PA1285 (Probable transcriptional regulator), Pseudomonas aeruginosa

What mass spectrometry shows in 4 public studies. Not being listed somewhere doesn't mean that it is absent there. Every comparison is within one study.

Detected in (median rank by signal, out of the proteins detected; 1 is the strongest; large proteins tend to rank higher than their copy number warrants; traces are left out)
  cultured cells  rank 2200 of 3800 (3 studies, 2100 to 2400)

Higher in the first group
  Pseudomonas aeruginosa PAO1 cells | 10 µM D3 vs DMSO | 1.7× (n=4)

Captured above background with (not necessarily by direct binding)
  probe-labelled, biotin-enriched proteins from Pseudomonas aeruginosa PAO1 cells | heme probe IW02 vs DMSO | 2.5× (n=4)